**Rho GTPase-activating protein 40 (ARHGAP40) in Homo sapiens**

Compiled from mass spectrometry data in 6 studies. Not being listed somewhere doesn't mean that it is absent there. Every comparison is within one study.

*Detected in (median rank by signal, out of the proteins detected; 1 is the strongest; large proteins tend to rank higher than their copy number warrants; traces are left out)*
- decidua: #520 of 1900 (1 study)
- chorionic villi: #1000 of 1500 (1 study)
- urinary bladder: #1100 of 1600 (1 study)
- skeletal muscle: #2600 of 5100 (1 study)

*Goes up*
- human HEK293T cells | ATP5PD knockout vs wild type | 1.5x (n=3)

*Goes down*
- human PaTu-8902 pancreatic cancer cells | 500 nM brequinar (7 days) vs DMSO | 1.9x (n=3)
- human PaTu-8902 pancreatic cancer cells | 5 uM brequinar (7 days) vs DMSO | 2.1x (n=3)